MYO1G, Myosin IG in Sus scrofa

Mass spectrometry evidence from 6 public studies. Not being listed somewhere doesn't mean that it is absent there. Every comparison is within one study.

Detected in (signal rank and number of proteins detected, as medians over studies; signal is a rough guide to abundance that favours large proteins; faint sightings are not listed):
* peripheral blood mononuclear cells | #300 of 2800 (1 study)
* airway leukocytes | #960 of 2400 (1 study)
* stomach fundus | #1100 of 2400 (1 study)
* jejunum | #1300 of 3500 (1 study)
* lung | #2000 of 6100 (1 study)
* lung | #1900 of 4600 (1 study)
* proximal colon | #2000 of 3500 (1 study)
* ileum | #2000 of 3300 (1 study)
* lung upper lobe | #1900 of 2900 (1 study)
* lung lower lobe | #2200 of 3200 (1 study)